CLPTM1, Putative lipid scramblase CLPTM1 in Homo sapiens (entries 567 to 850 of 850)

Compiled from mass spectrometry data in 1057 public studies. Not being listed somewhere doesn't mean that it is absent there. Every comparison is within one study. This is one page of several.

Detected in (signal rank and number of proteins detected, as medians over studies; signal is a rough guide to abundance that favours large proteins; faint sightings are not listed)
- kidney tubules	rank 3000 of 5000 (1 study)
- hippocampal graft (Homo sapiens with Mus musculus)	rank 3700 of 7600 (1 study)
- oral squamous cell carcinoma	rank 2900 of 4600 (1 study)
- patient-derived tumoroids	rank 3500 of 6600 (1 study)
- SK-N-BE(2)-C cells	rank 3000 of 4700 (1 study)
- neutrophils	rank 2800 of 4100 (2 studies, 2300 to 3300)
- mammary xenograft tumor (Homo sapiens with Mus musculus)	rank 3900 of 8100 (1 study)
- SK-N-BE(2) cells	rank 3500 of 6600 (2 studies, 3300 to 3800)
- CaOV3 cells	rank 3100 of 5000 (1 study)
- Ramos cells	rank 2900 of 4500 (5 studies, 1100 to 3400)
- GSC456 glioblastoma stem cells	rank 3700 of 7000 (1 study)
- AML cells	rank 3400 of 6000 (3 studies, 2400 to 4100)
- cancer cell lines	rank 3700 of 6900 (2 studies, 2700 to 4600)
- leukemic stem/progenitor cells	rank 3900 of 7800 (1 study)
- colon	rank 2900 of 4400 (4 studies, 2600 to 3600)
- telencephalic organoids	rank 3400 of 5900 (1 study)
- ME-1 cells	rank 3400 of 5800 (1 study)
- HCC1937 cells	rank 2800 of 4100 (1 study)
- acute myeloid leukemia cells	rank 2900 of 4300 (1 study)
- SW620 cells	rank 3700 of 6800 (3 studies, 3200 to 3800)
- SK-BR-3 cells	rank 3300 of 5600 (3 studies, 1200 to 3700)
- exocrine pancreas	rank 3400 of 5800 (2 studies, 3200 to 3600)
- dentate gyrus	rank 3100 of 4900 (1 study)
- iPSC-derived neuronal cells	rank 3900 of 7600 (1 study)
- pancreatic tumor	rank 4100 of 8200 (2 studies, 3200 to 4900)
- double-positive cells	rank 3400 of 5800 (1 study)
- neurons	rank 3400 of 5800 (1 study)
- Mast97 cells	rank 4200 of 8700 (1 study)
- NB4 cells	rank 3500 of 6000 (1 study)
- HaCaT cells (Homo sapiens with Human alphaherpesvirus 1)	rank 3500 of 5800 (1 study)
- HFFF2 cells	rank 3800 of 6700 (1 study)
- HPAF-II cells	rank 3200 of 4900 (1 study)
- MAST109 cells	rank 4300 of 8700 (1 study)
- HMy2.C1R cells	rank 4100 of 7700 (1 study)
- AMO-1 cells	rank 3400 of 5300 (1 study)
- MOLT-4 cells	rank 3500 of 5600 (2 studies, 3300 to 3700)
- SEM cells	rank 4300 of 8100 (1 study)
- H4 cells	rank 3400 of 5100 (1 study)
- white matter	rank 4000 of 6900 (1 study)
- stem cell-derived cerebral organoids	rank 3600 of 5600 (1 study)
- peripheral blood mononuclear cells	rank 3900 of 6300 (3 studies, 2400 to 4100)
- RC-K8 cells	rank 4400 of 7800 (1 study)
- lung adenocarcinoma cells	rank 4200 of 7100 (2 studies, 3200 to 5100)
- LP-1 cells	rank 4400 of 8100 (1 study)
- SK-N-BE(2) cells (Homo sapiens with Human alphaherpesvirus 3)	rank 3700 of 5600 (1 study)
- medulloblastoma	rank 4400 of 7700 (2 studies, 3800 to 5000)
- low-grade serous ovarian carcinoma cell lines	rank 3800 of 5500 (1 study)
- skin tumor	rank 4100 of 6500 (1 study)
- VL-17A cells	rank 4000 of 6100 (1 study)
- colon cancer cells	rank 4100 of 6100 (1 study)
- mobilized peripheral blood CD34+ cells	rank 4700 of 8300 (1 study)
- medulloblastoma tumor	rank 5100 of 8300 (1 study)
- KCNR cells	rank 5500 of 8700 (1 study)
- T-ALL cells	rank 5100 of 7500 (1 study)

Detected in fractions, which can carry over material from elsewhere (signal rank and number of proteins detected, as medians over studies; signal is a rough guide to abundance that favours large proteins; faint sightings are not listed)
- SK-BR-3 cells, membranes	rank 140 of 2500 (1 study)
- HEK293T cells, SEC61b-positive ER membrane vesicles	rank 130 of 1700 (1 study)
- HEK293T cells, REEP5-positive ER membrane vesicles	rank 190 of 3700 (1 study)
- adipocytes, mitochondria	rank 160 of 2000 (1 study)
- glioblastoma cells, mitochondria-associated membranes	rank 360 of 7500 (1 study)
- SHEP21N cells, membranes	rank 270 of 3200 (1 study)
- PNT2 cells, membranes	rank 290 of 3000 (1 study)
- metastatic melanoma tissue, extracellular vesicles	rank 480 of 6000 (1 study)
- Caco-2 cells, membranes	rank 340 of 2600 (1 study)
- hippocampus, RIPA buffer extract	rank 460 of 4200 (1 study)
- A549 cells, early endosomes (Homo sapiens with Influenza A virus)	rank 610 of 7400 (1 study)
- plasma cells, cell surface	rank 430 of 3500 (1 study)
- A549 cells, late endosomes (Homo sapiens with Influenza A virus)	rank 640 of 7200 (1 study)
- MDA-MB-231 cells, membranes	rank 500 of 4300 (1 study)
- retinal pigment epithelium, mitochondria-enriched fraction	rank 530 of 4100 (1 study)
- PC-3 cells, membranes	rank 570 of 4600 (1 study)
- ARPE-19 cells, late endosomes	rank 410 of 2400 (1 study)
- HAP1 cells, mitochondria	rank 480 of 2700 (1 study)
- HEK293 cells, exported nanoparticle-condensate complexes	rank 480 of 2500 (1 study)
- liver, microsomes	rank 590 of 3800 (1 study)
- HEK293F cells, microsomes	rank 570 of 3500 (1 study)
- K562 cells, mitochondria insoluble fraction	rank 520 of 2700 (1 study)
- Huh7 cells, cytoplasm	rank 770 of 5700 (1 study)
- MRC-5 cells, membranes	rank 550 of 2800 (1 study)
- fibroblasts, mitochondria-enriched membranes	rank 590 of 3100 (1 study)
- rhabdomyosarcoma cells, membranes	rank 730 of 4500 (1 study)
- myoblasts, membranes	rank 600 of 3000 (1 study)
- HEK293 cells, polysome fractions 11-20	rank 530 of 2300 (1 study)
- neuroblastoma xenograft, plasma membrane	rank 730 of 4300 (1 study)
- SH-SY5Y cells, cell surface	rank 550 of 2300 (1 study)
- induced pluripotent stem cells, mitochondria-enriched membranes	rank 670 of 3300 (1 study)
- P493-6 cells, membranes	rank 660 of 2700 (1 study)
- HCT116 cells, membranes	rank 820 of 3800 (1 study)
- N/TERT keratinocytes, cell surface	rank 730 of 2800 (1 study)
- HEK293T cells, mitochondria	rank 730 of 2900 (1 study)
- L363 cells, cell surface	rank 760 of 3000 (1 study)
- HCT116 cells, mitochondria	rank 730 of 2700 (1 study)
- AMO-1 cells, cell surface	rank 720 of 2600 (1 study)
- MM.1S cells, cell surface	rank 770 of 2900 (1 study)
- RPMI 8226 cells, cell surface	rank 830 of 3400 (1 study)
- HEK293 cells, mitochondria	rank 940 of 4200 (5 studies, 460 to 1400)
- iPSC-derived motor neurons, synaptosomes	rank 860 of 3300 (1 study)
- IMR-90 cells, soluble fraction	rank 1300 of 7100 (1 study)
- NBL-S cells, plasma membrane	rank 1200 of 4800 (1 study)
- liver, low-speed pellet	rank 1100 of 3600 (1 study)
- engineered vascular tissue, soluble extract	rank 1600 of 8100 (1 study)
- SH-SY5Y cells, plasma membrane	rank 1300 of 4600 (1 study)
- retina, RIPA buffer extract	rank 1200 of 4600 (1 study)
- HCT116 cells, nucleus	rank 1300 of 4700 (1 study)
- hippocampus, lysis buffer extract	rank 1200 of 4300 (1 study)
- SK-N-BE(2)-C cells, plasma membrane	rank 1400 of 4900 (1 study)
- brain white matter, myelin	rank 1300 of 4600 (1 study)
- HEK293T cells, microsomes	rank 1600 of 6400 (1 study)
- HEK293F cells, cytoplasm	rank 1600 of 5700 (1 study)
- fibroblasts, nucleus (Homo sapiens with Murine respirovirus)	rank 1800 of 6600 (1 study)
- fibroblasts, nucleus	rank 1800 of 6600 (1 study)
- fibroblasts, organelles (Homo sapiens with Murine respirovirus)	rank 1800 of 6700 (1 study)
- fibroblasts, organelles	rank 1800 of 6700 (1 study)
- engineered vascular tissue, ECM-enriched extract (guanidine)	rank 2300 of 7800 (1 study)

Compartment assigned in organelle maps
- endoplasmic reticulum	Flp-In 293 cells, MRC-5 cells, fibroblasts, HFFF2 cells, U2OS cells, liver, HEK293 cells, THP-1 cells, iNeurons, CFBE41o- cells, A549 cells

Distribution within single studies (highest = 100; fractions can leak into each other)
- HBMEC/ciB cells crude membranes 100, HBMEC/ciB cells plasma membrane 78, hCMEC/D3 cells crude membranes 39, hCMEC/D3 cells plasma membrane 31
- hepatocytes 100, hepatic stellate cells 66, liver sinusoidal endothelial cells 41, Kupffer cells 24
- induced pluripotent stem cells 100, HT-29 cells 87, RKO cells 47
- KG-1a cells 100, SET-2 cells 88, HL-60 cells 88, UT-7 cells 86, down to NB4 cells 22
- SK-MEL-1 cells 100, SH-4 cells 96, SK-MEL-3 cells 90, RPMI-7951 cells 67, down to A375 cells 17
- TT cells 100, KYSE-270 cells 43, SU.86.86 cells 33, COR-L24 cells 19
- fractions of trophectoderm stem cells: nanovesicles 100, whole 49, extracellular vesicles 27
- CAL-33 cells 100, SK-N-AS cells 82, HEK293T cells 67, Jurkat cells 43
- RPE1 cells 100, U2OS cells 76, HCT116 cells 72, HEK293T cells 48
- PLC/PRF/5 cells 100, Huh7 cells 74, HLF cells 63, HLE cells 63, down to HepG2 cells 32
- HPAC cells 100, SW1990 cells 84, AsPC-1 cells 75, PANC-1 cells 64, down to MIA PaCa-2 cells 31
- A549 cells 100, U2OS cells 32, MCF7 cells 17, GAMG cells 16, down to LNCaP cells 1
- PLC/PRF/5 cells 100, Huh7 cells 75, PH5CH-LTm cells 73, HLE cells 63, down to HepG2 cells 32
- fractions of HEK293T cells: REEP5-positive ER membrane vesicles 100, microsomes 9, whole 3
- fractions of HEK293T cells: SEC61b-positive ER membrane vesicles 100, microsomes 9, whole 3
- fractions of MDA-MB-231 cells: motile vesicles 100, large extracellular vesicles 63, blebbisomes 51, small extracellular vesicles 2

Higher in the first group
- CR-1-31-B (10 nM, 36 h) vs DMSO, in human A375 melanoma cells: 1.6× (n=4)
- adrenocortical tumour vs normal adrenal tissue, in adrenal gland tissue from children: 2× (n=32)
- osteogenic induction for 14 days vs growth medium (day 0), mock control cells, in human ASC/TERT1 adipose-derived mesenchymal stem cells carrying an empty vector: 2.2× (n=3)
- EBV infection (2 days) vs uninfected, in primary B cells isolated from human peripheral blood and cultured: 1.5× (n=3)
- EBV infection (4 days) vs uninfected, in primary B cells isolated from human peripheral blood and cultured: 1.5× (n=3)
- EBV infection (14 days) vs uninfected, in primary B cells isolated from human peripheral blood and cultured: 1.4× (n=3)
- EBV infection (28 days) vs uninfected, in primary B cells isolated from human peripheral blood and cultured: 1.7× (n=3)
- adipogenic differentiation (14 days) vs undifferentiated, in human bone marrow-derived mesenchymal stromal cells expanded in culture: 1.6× (n=5)
- paraquat (100 µM, 24 h) vs untreated, in primary human brain microvascular endothelial cells: 5.5× (n=3)
- alpha variant SARS-CoV-2 (7 days) vs not infected, in human Calu-3 lung adenocarcinoma cells: 1.3× (n=3)
- 96 h after BCR stimulation vs before stimulation, in primary chronic lymphocytic leukemia B cells from peripheral blood of patients, cultured ex vivo: 2× (n=6)
- colon tumour vs non-tumour mucosa, in extracellular vesicles isolated from the interstitium of human colon tissue: 1.5× (n=10)
- STM METTL3 inhibitor vs DMSO, in cultured human cells: 1.4× (n=4)
- rosiglitazone vs solvent control, in adipocytes differentiated in culture from stromal vascular fraction cells of human subcutaneous adipose tissue: 2.4× (n=7)
- GTPBP8 knockout vs wild type, in mitochondria isolated from human HEK293 cells: 1.5× (n=3)
- MG132 vs DMSO in cysteine-free medium, in human HEK293T cells: 1.7× (n=4)
- HCMV infection (48 h) vs mock, in wild-type cells, in human HFF-1 foreskin fibroblasts: 1.8× (n=4)
- HCMV infection (72 h) vs mock, in wild-type cells, in human HFF-1 foreskin fibroblasts: 2.1× (n=4)
- HCMV infection (72 h) vs mock, in ZAP knockout cells, in human HFF-1 foreskin fibroblasts: 1.7× (n=4)
- Ngn2-induced neurons (18 days) vs hiPSCs, in human hiPSC-derived Ngn2-induced neurons vs human hiPSCs: 1.8× (n=2)
- lesional vs non-lesional skin of psoriasis patients, in laser-microdissected inner epidermis (excluding stratum corneum) of human skin biopsies: 1.6× (n=8)
- lesional psoriasis skin vs healthy control skin, in laser-microdissected inner epidermis (excluding stratum corneum) of human skin biopsies: 1.7× (n=8)
- day 60 vs day 5 of maturation, wild type, in human iPSC-derived cardiomyocytes: 20× (n=3)
- day 60 vs day 5 of maturation, cTnC D65A mutant, in human iPSC-derived cardiomyocytes: 6.4× (n=3)
- day 4 of differentiation vs day 0 iPSCs, in human Ff-I01 iPSCs differentiated into hepatocyte-like cells in 2D culture: 2.3× (n=2)
- day 7 of differentiation vs day 0 iPSCs, in human Ff-I01 iPSCs differentiated into hepatocyte-like cells in 2D culture: 2.1× (n=3)
- day 9 of differentiation vs day 0 iPSCs, in human Ff-I01 iPSCs differentiated into hepatocyte-like cells in 2D culture: 2.2× (n=3)
- day 11 of differentiation vs day 0 iPSCs, in human Ff-I01 iPSCs differentiated into hepatocyte-like cells in 2D culture: 2.5× (n=3); this study has 3 more such comparisons
- apical-out suspension culture vs Matrigel culture, both in differentiation medium for 6 days, in human jejunal enteroids derived from adult stem cells: 1.7× (n=4)
- CDS2 knockout vs control sgRNA, in human K562 leukemia cells: 1.6× (n=4)
- differentiation day 4 (96 h) vs proliferating myoblasts (day -1), in immortalized human KM155C25 skeletal muscle satellite cells: 1.4× (n=3)
- hepatocellular carcinoma vs intrahepatic cholangiocarcinoma on normal liver, in fresh-frozen tumour tissue from patients with liver or bile duct cancers: 1.9× (n=6)
- lung tumor vs normal tumor-adjacent tissue, in lung tissue of non-small cell lung cancer patients: 1.5× (n=25)
- CL1-5 cell line vs CL1-0 cell line, in membrane proteins from human lung adenocarcinoma cell lines: 1.7× (n=3)
- M1 macrophages vs monocytes, in monocyte-derived myeloid cells from healthy human blood donors vs monocytes from healthy human blood donors: 2.9× (n=3)
- M2 macrophages vs monocytes, in monocyte-derived myeloid cells from healthy human blood donors vs monocytes from healthy human blood donors: 2.9× (n=3)
- actinomycin D (18 h) vs untreated, in human MDA-MB-231 breast cancer cells: 1.5× (n=5)
- IGF1 supplementation vs none, day 3 of differentiation, in primary human myotubes differentiated in culture from skeletal muscle myoblasts in serum-free medium: 1.8× (n=4)
- IGF1 supplementation vs none, day 5 of differentiation, in primary human myotubes differentiated in culture from skeletal muscle myoblasts in serum-free medium: 1.6× (n=4)
- JNJ-64619178 plus indisulam (96 h) vs DMSO, in human PSN1 pancreatic cancer cells: 1.6× (n=8)
- palbociclib alone (enlarged) vs palbociclib plus Torin1 for 6 days, in human RPE1 cells arrested in G1 with palbociclib: 1.5× (n=3)
- retinoic acid (7 days) vs vehicle, in human SH-SY5Y neuroblastoma cells: quantified only in RA 7 d (n=3)
- retinoic acid in 10% FBS for 6 days vs undifferentiated, in human SH-SY5Y neuroblastoma cells: 3.4× (n=3)
- VZV infection (30 h) vs uninfected, in human SK-N-BE2 neuroblastoma cells: 1.8× (n=4)
- MZ1-resistant vs parental, in human SUM159 breast cancer cells: 1.6× (n=4)
- PMA-differentiated M0 macrophages vs undifferentiated THP-1 monocytes, in PMA-differentiated human THP-1 macrophages vs human THP-1 cells: 3.8× (n=3)
- 1 nM R1881 for 28 h vs DMSO, in human VCaP prostate cancer cells after 2 days in hormone-deprived medium: 1.8× (n=3)

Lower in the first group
- chronic granulomatous disease vs healthy, in purified blood neutrophil granulocytes from humans: 1.6× (n=5)
- prototypic OROV BeAn infection vs mock, in brain organoids derived from human induced pluripotent stem cells: 2× (n=3)
- novel reassortant OROV infection vs mock, in brain organoids derived from human induced pluripotent stem cells: 1.8× (n=3)
- 3D culture vs 2D culture, in human C3A hepatocellular carcinoma cells: 1.8× (n=3)
- day 25 vs day 0 of differentiation, in human cerebral organoids derived from stem cells: 1.4× (n=4)
- day 43 vs day 0 of differentiation, in human cerebral organoids derived from stem cells: 1.5× (n=4)
- day 70 vs day 0 of differentiation, in human cerebral organoids derived from stem cells: 1.4× (n=4)
- day 120 vs day 0 of differentiation, in human cerebral organoids derived from stem cells: 1.4× (n=4)
- Plasmax vs DMEM culture medium, in human CRL-1620 brain cancer cells: quantified only in DMEM (n=3)
- Torin vs DMSO, in cultured human cells (FamC set): 1.9× (n=4)
- Torin vs DMSO, in cultured human cells (FamB set): 1.5× (n=4)
- cysteine vs untreated, in human cultured cells: 1.5× (n=3)
- embryoid body differentiation vs undifferentiated stem cells, in embryoid bodies differentiated from human H9 embryonic stem cells vs human H9 embryonic stem cells: 1.5× (n=3)
- doxycycline-induced SPG7 E409Q vs uninduced (DMSO), in human HEK cells with inducible His-tagged SPG7: 1.6× (n=5)
- chronic heat stress 39 °C for 1 day vs 37 °C, Hsp90α knockout, in human HEK293T cells: 1.8× (n=3)
- chronic heat stress 39 °C for 1 day vs 37 °C, Hsp90β knockout, in human HEK293T cells: 1.9× (n=3)
- HNF4A DNA-binding domain deletion vs wild type, at day 9, in hepatic progenitor cells (day 9 of differentiation) derived from human embryonic stem cells: 2.2× (n=4)
- 25 µM mitragynine (24 h) vs DMSO vehicle, in human HT-29 colorectal adenocarcinoma cells: 2× (n=5)
- 50 µM mitragynine (24 h) vs DMSO vehicle, in human HT-29 colorectal adenocarcinoma cells: 1.6× (n=5)
- day 4 vs day 0 of neuronal differentiation, in H9 human embryonic stem cells differentiating into induced neurons by NGN2 induction: 1.5× (n=2)
- day 6 vs day 0 of neuronal differentiation, in H9 human embryonic stem cells differentiating into induced neurons by NGN2 induction: 1.7× (n=2)
- day 8 vs day 0 of neuronal differentiation, in H9 human embryonic stem cells differentiating into induced neurons by NGN2 induction: 1.5× (n=2)
- day 1 vs day 0 of doxycycline-induced NGN3 differentiation, in human NGN3-inducible iPSC-derived neurons (NGN3m line) differentiated in culture: 1.7× (n=3)
- RNF19B activation vs non-targeting control, both after CTL019 CAR-T cells, in human JeKo-1 mantle cell lymphoma cells with CRISPR activation: 2.6× (n=3)
- chronic BRAF-inhibitor resistant vs parental, both DMSO-treated, in human K029A melanoma cells: 1.4× (n=3)
- PMA vs untreated, in SNORD127-inactivated cells, in human K562 cells with SNORD127 gene inactivated: 2.2× (n=3)
- PMA vs untreated, in SNORD98-inactivated cells, in human K562 cells with SNORD98 gene inactivated: 1.8× (n=4)
- PMA vs untreated, in SNORD91A-inactivated cells, in human K562 cells with SNORD91A gene inactivated: 2.4× (n=4)
- MALAT1 knockdown vs negative control, in human LM3 hepatocellular carcinoma cells: 1.6× (n=3)
- LNCaP prostate cancer cells vs benign RWPE-1 cells, both in MEM, in human LNCaP prostate cancer cells vs human RWPE-1 benign prostate epithelial cells: 2× (n=3)
- miR-200c knockout vs wild type, both treated with 5 µM doxorubicin for 6 h, in human MCF7 breast cancer cells: 1.7× (n=3)
- STARD7 shRNA knockdown vs control shRNA, in human MCF7 breast cancer cells: 3.2× (n=3)
- cisplatin-resistant vs cisplatin-sensitive, in human MDA-MB-231 triple-negative breast cancer cells: 1.6× (n=3)
- CPYPP (10 µM, 24 h) vs untreated, in human MDA-MB-435 cells: 1.5× (n=2)
- doxycycline-induced EWSR1-FLI1 knockdown vs untreated, in human MHH-ES-1 Ewing sarcoma cells with doxycycline-inducible EWSR1-FLI1 shRNA: 1.5× (n=3)
- 100 nM crenolanib vs DMSO control, in human MOLM-14 acute myeloid leukemia cells: 1.4× (n=3)
- crenolanib plus HPI-1 combination vs DMSO control, in human MOLM-14 acute myeloid leukemia cells: 1.4× (n=3)
- day 21 neural stem cells vs day 0 iPSCs, in 3D neural stem cell spheroids derived from human SBAD2 iPSCs by neural induction vs human SBAD2 induced pluripotent stem cells: 2.4× (n=5)
- STAU1 knockdown vs control, in human RD embryonal rhabdomyosarcoma cells: 1.7× (n=3)
- 3D culture vs 2D culture, in human SK-HEP-1 hepatocellular carcinoma cells: 1.6× (n=4)
- SW620 vs SW480 cells, in human SW620 colorectal adenocarcinoma cells vs human SW480 colorectal adenocarcinoma cells: 1.7× (n=3)
- Semliki Forest virus infection vs mock, in human THP-1 cells: 2× (n=4)

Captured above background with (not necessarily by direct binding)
- FLAG-SPSB1 pull-down vs empty vector pull-down, in anti-FLAG pull-downs from human 293FT cells: 2.3× (n=4)
- HA-calnexin pull-down vs HA tag alone, mock-infected, in anti-HA pull-downs from human A549 cells constitutively expressing HA-tagged proteins: 180× (n=4)
- calnexin-HA pull-down vs untagged-cell pull-down, mock-infected, in anti-HA pull-downs of ER-enriched post-mitochondrial fractions from human A549 cells: 15× (n=6)
- V5-FFAR2 pull-down vs V5-EGFP pull-down, both after IFNα, in anti-V5 pull-downs from human A549 cells expressing doxycycline-induced V5-tagged proteins: quantified only in FFAR2 IFN (n=3)
- RP11-433J24.5 microprotein pull-down vs FLAG control, in anti-FLAG pull-downs from human cells expressing FLAG-tagged constructs: 7× (n=3)
- TurboID-KCNK3 pull-down vs YFP or empty-vector control, in streptavidin pull-downs of biotinylated proteins from human cells expressing TurboID constructs: 3.2× (n=4)
- 45S rRNA FISH+ labeling vs control, in streptavidin pull-downs of biotinylated proteins from fixed human cultured cells: quantified only in 45S rRNA FISH+ (n=3)
- x-alk-IAA probe with UV vs DMSO vehicle, in neutravidin pull-downs of clicked probe-labeled proteins from human epithelial cancer cells: 8.1× (n=4)
- x-alk-IAA probe with UV vs without UV, in neutravidin pull-downs of clicked probe-labeled proteins from human epithelial cancer cells: 8.9× (n=4)
- x-alk-TA probe with UV vs without UV, in neutravidin pull-downs of clicked probe-labeled proteins from human epithelial cancer cells: 7.1× (n=4)
- wild-type envelope pull-down vs control pull-down, in anti-FLAG pull-downs from human HaCaT keratinocytes expressing FLAG-tagged dengue virus envelope protein: 3.8× (n=3)
- E273T envelope pull-down vs control pull-down, in anti-FLAG pull-downs from human HaCaT keratinocytes expressing FLAG-tagged dengue virus envelope protein: 5.7× (n=3)
- wild-type Sec61b pull-down vs control pull-down, in Sec61b pull-downs from human HEK293 cells: quantified only in Sec61b WT (n=2)
- wild-type Sec61b pull-down with ER stress-inducing drug vs control pull-down, in Sec61b pull-downs from human HEK293 cells: quantified only in Sec61b WT + drug (n=2)
- GFP-FIP200 pull-down vs GFP alone, complete medium, in GFP-Trap pull-downs from doxycycline-induced human Flp-In T-REx 293 cells: 3.3× (n=3)
- GFP-FIP200 pull-down vs GFP alone, EBSS starvation for 2 h, in GFP-Trap pull-downs from doxycycline-induced human Flp-In T-REx 293 cells: 4.3× (n=3)
- ALFA-calnexin pull-down vs empty vector pull-down, in anti-ALFA pull-downs from human HEK293T CNX knockout cells: quantified only in ALFA-CNX (n=3)
- GPER1-APEX2 proximity labelling vs APEX2-NES control, in streptavidin pull-downs of biotinylated proteins from human HEK293T cells transiently expressing APEX2 fusion proteins: 7.7× (n=3)
- GPER1-APEX2 with estradiol vs APEX2-NES control, in streptavidin pull-downs of biotinylated proteins from human HEK293T cells transiently expressing APEX2 fusion proteins: 8.3× (n=3)
- EMC1-myc (Bpa variants) pull-down vs empty vector control, in anti-myc pull-downs from human HEK293T cells: 3.6× (n=4)
- APEX2-lamin A fusion vs free APEX2, in streptavidin pull-downs of biotinylated proteins from live human HEK293T cells expressing APEX2 constructs: 2.1× (n=4)
- ER-tag anti-HA IP vs control-tag IP, in human HEK293T cells expressing EMC3-mScarlet epitope-tag constructs: 350× (n=3)
- TurboID-TMEM120A vs TurboID-NES, in streptavidin pull-downs from ER membrane fractions of human HEK293T cells treated with oleic acid: 5.5× (n=3)
- wild-type envelope pull-down vs control pull-down, in anti-FLAG pull-downs from human Huh7 cells expressing FLAG-tagged dengue virus envelope protein: 16× (n=3)
- E273T envelope pull-down vs control pull-down, in anti-FLAG pull-downs from human Huh7 cells expressing FLAG-tagged dengue virus envelope protein: 19× (n=3)
- mEGFP-SEC22B pull-down vs mEGFP alone pull-down, in GFP-Trap pull-downs from lentivirally transduced human HUVECs: 16× (n=3)
- GFP-TSPN6 pull-down vs GFP alone, in anti-GFP pull-downs from human MCF-7 cells overexpressing GFP-tagged proteins vs anti-GFP pull-downs from human MCF-7 cells overexpressing GFP: 43× (n=4)
- Flag-UBL3 pull-down vs Flag-UBL3 C113/114A mutant pull-down, in anti-FLAG pull-downs from human MDA-MB-231 cells: 5.5× (n=3)
- 1 µM XO44 probe vs no probe (DMSO only), in XO44 probe pull-downs from human MV4-11 cells: 5.6× (n=2)
- surface-biotinylated capture vs control capture, hypoxia, in streptavidin pull-downs from patient-derived glioblastoma culture U3017MG: quantified only in Surface hypoxia (n=3)
- probe 1 vs Navtemadlin alone without probe, in streptavidin-enriched proteins from human SJSA-1 cells photo-crosslinked with clickable probes: quantified only in Probe 1 (n=4)
- probe 2 vs Navtemadlin alone without probe, in streptavidin-enriched proteins from human SJSA-1 cells photo-crosslinked with clickable probes: quantified only in Probe 2 (n=4)
- OB-b3 probe (1 µM) vs null probe (20 µM), in biotin-azide Neutravidin pull-downs of photo-crosslinked probe-labelled proteins from human SJSA-1 cells: quantified only in OB-b3 probe (n=4)
- OP-1 probe (10 µM) vs null probe (20 µM), in biotin-azide Neutravidin pull-downs of photo-crosslinked probe-labelled proteins from human SJSA-1 cells: quantified only in OP-1 probe (n=4)
- PP-2 probe (5 µM) vs null probe (20 µM), in biotin-azide Neutravidin pull-downs of photo-crosslinked probe-labelled proteins from human SJSA-1 cells: quantified only in PP-2 probe (n=4)
- OB-b3 probe vs parent compound OB-b alone, in streptavidin-type (NeutrAvidin) enrichment of probe-labelled proteins from human SJSA-1 cells: quantified only in probe (n=4)
- probe PP-2 vs parent compound without probe, in biotin-neutravidin enrichments of photo-crosslinked, clicked proteins from human SJSA-1 osteosarcoma cells: quantified only in probe (n=4)
- NS2A BioID vs negative control, in BioID proximity-labelled proteins from human T-REx HEK293 cells: 12× (n=3)
- APEX2-ULK1-K46I vs APEX2 alone, both tethered to mitochondria, in APEX2 proximity-labelling streptavidin pull-downs from human U2OS Flp-In T-REx cells expressing mitochondria-anchored FRB-FIS1: quantified only in ULK1 K46I (n=3)

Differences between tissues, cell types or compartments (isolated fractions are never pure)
- density fraction 4 (endo-lysosomal-enriched EVs) vs fraction 1 (plasma membrane-enriched EVs), in extracellular vesicles isolated by density gradient from postmortem brain tissue of individuals with Alzheimer's disease: 2.5× higher (n=8)
- density fraction 8 vs fraction 1, in extracellular vesicles isolated by density gradient from postmortem brain tissue of individuals with Alzheimer's disease: 2× higher (n=5)
- membrane/organelle fraction vs cytosol, resting cells, in Homo sapiens CD4+ T cells: 9.3× higher (n=3)
- isolated cerebral vessels vs bulk cortical tissue, in cortical brain tissue of healthy adult humans: 1.9× higher (n=4)
- embryonic stem cells vs foreskin fibroblasts, in Homo sapiens: 2.1× lower (n=3)
- fibroblasts vs embryonic stem cells, in Homo sapiens: 1.7× higher (n=3)
- nuclear vs cytoplasmic fraction, mock-infected, in Homo sapiens foreskin fibroblasts: 3.6× lower (n=3)
- HBMEC/ciB vs hCMEC/D3 plasma membrane, in Homo sapiens plasma membrane: 2.6× higher (n=3)
- immortalized HCMEC/D3 cells vs primary HBMVEC, in Homo sapiens: 2.1× lower (n=3)
- nuclear fraction vs cytoplasmic fraction, in Homo sapiens HEK293F cells: 4× lower (n=4)
- microsomes vs cell lysate, in human HEK293T cells expressing cleavable epitope-tagged REEP5: 2.5× higher (n=3)
- microsomes vs cell lysate, in human HEK293T cells expressing cleavable epitope-tagged SEC61b: 2.4× higher (n=3)
- HepG2 cells vs PH5CH hepatocytes, in Homo sapiens: 1.5× lower (n=3)
- Huh-7 Lunet hepatoma cells vs HEK293 cells, in Homo sapiens: 2.2× higher (n=4)
- hiPS cells vs HEK293 cells, both carrying inducible KRAB-dCas9, in Homo sapiens: 2× higher (n=3)
- KURAMOCHI vs OVSAHO cells, in Homo sapiens: 2.8× higher (n=6)
- KURAMOCHI vs NIHOVCAR3 cells, in Homo sapiens: 2× higher (n=6)
- CD44-negative GLAST-negative oligodendrocyte-like cells vs CD44-positive GLAST-positive astrocyte-like cells, in sorted cells of the IDH1-mutant astrocytoma-derived line LGG275 after growth factor withdrawal: 2.1× lower (n=3)
- liver sinusoidal endothelial cells vs hepatocytes, in Homo sapiens: 2.4× lower (n=3)
- MoVes vs small EVs, in extracellular vesicles from human MDA-MB-231 breast cancer cells: 50× higher (n=3)
- PC3 vs 22RV1 cells, both vehicle controls in full medium, in Homo sapiens: 1.8× higher (n=2)
- RKO cells vs iPSCs, in Homo sapiens: 2.1× lower (n=3)
- SCC-25 cells vs HSC-6 cells, in Homo sapiens: 1.8× higher (n=3)
- skull vs vertebra, in Homo sapiens: 1.9× higher (n=15)
- extracellular vesicles vs whole cell lysate, in Homo sapiens trophectoderm stem cells: 1.7× lower (n=6)

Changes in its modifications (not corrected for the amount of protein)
- T622 phosphorylation (O96005): 10% serum (10 min) vs untreated, in human cardiac myocytes (HCM) in culture: 2.4× higher (n=4)